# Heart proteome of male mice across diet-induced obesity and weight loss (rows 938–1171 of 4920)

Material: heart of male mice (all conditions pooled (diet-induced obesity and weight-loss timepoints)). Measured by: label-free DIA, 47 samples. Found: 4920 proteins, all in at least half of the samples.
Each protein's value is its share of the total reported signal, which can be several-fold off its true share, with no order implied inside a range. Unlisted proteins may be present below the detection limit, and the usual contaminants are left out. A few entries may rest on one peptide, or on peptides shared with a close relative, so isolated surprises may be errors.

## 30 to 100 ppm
Abcd3; Acaa1a; Acot7; Acox1; Acp1; Acsf3; Actbl2; Actr3; Adck1; Adcy9; Adrm1.
Ahsa1; Aldh7a1; Ank2; Ank3; Anxa4; Anxa7; Ap2m1; Aprt; Arhgef17; Arpc2; Asph.
Atxn10; Baz2a; Bcs1l; Blvra; Blvrb; Bri3bp; Cacna2d1; Calu; Camta1; Capn2; Cav3.
Cbr2; Ccdc90b; Cct4; Cct5; Cct7; Cd99; Cdc42; Clu; Cmc2; Cmpk1; Cmya5.
Col6a6; Cops4; Coq3; Cox17; Cox6a1; Cp; Cryz; Csrp1; Cstb; Ctnna3; Cttn.
Ddb1; Ddost; Ddx3x; Dguok; Dhdh; Dhx9; Dlgap1; Dmac1; Dmac2l; Dnaja4; Dnajb4.
Dpysl3; Dsg2; Dtna; Dync1li1; Echdc2; Eef1b; Eif3c; Eif4a2; Elob; F13a1; Fahd1.
Fahd2a; Fau; Fermt2; Fgf1; Fkbp4; Fn1; G3bp2; Gars1; Glrx5; Gmpr; Gnai3.
Gnaq; Gng12; Gps1; Gpx1; Hccs; Hdac1; Hnrnpd; Hnrnph1; Hnrnpl; Hspa12b; Hspa4l.
Ighg2b; Ighm; Itpa; Kars1; Khdrbs1; Kif13a; Klhl41; Kpnb1; Kyat1; Lars2; Lasp1.
Limch1; Lmnb2; Lyrm4; Lzic; Maip1; Mcee; Mcur1; Mfap5; Micos10; Mmab; Mrpl37.
Mrpl41; Mrpl45; Mrps23; Mrrf; mt-Nd3; Mtres1; Myadm; Myl1; Myl12b; Napa; Ndufaf4.
Nid2; Nme1; Nsfl1c; Nt5c3a; Nudc; Nudt7; Nutf2; Ociad1; Otub1; Oxnad1; Pacsin3.
Pafah1b2; Palmd; Pdcd6ip; Pdk4; Pgd; Pgk2; Pgp; Pitrm1; Plaa; Plekhj1; Plg.
Pls3; Pmm2; Popdc1; Popdc2; Ppid; Ppp1r12a; Ppp1r7; Prep; Prkaa2; Prmt1; Psma3.
Psmc1; Psmc2; Psmc4; Psmd1; Psmd12; Psmd14; Psmd6; Psmd7; Psme2; Ptpa; Ptpn11.
Pura; Pvalb; Rab10; Rab1b; Rac1; Rad23b; Rap1b; Reep5; Romo1; Rpl3; Rpl39.
Rpl5; Rpn2; Rps21; Rps24; Rps26; Rps27; Rps29; Rras; Rtcb; Sco1; Serpinh1.
Sfpq; Sh3bgr; Shmt2; Skp1; Slc25a22; Slc27a1; Spg7; Spryd4; Sri; Sspn; Supv3l1.
Surf1; Synpo2; Tecr; Timm22; Timm29; Timm9; Tinagl1; Tln1; Tmem38a; Tmpo; Tmx2.
Tpd52l2; Trdn; Trim54; Tuba3a; Tut7; Txlnb; Txndc17; Uba3; Ube2d3; Uqcc2; Vat1.
Wbp2; Xdh; Zbtb41.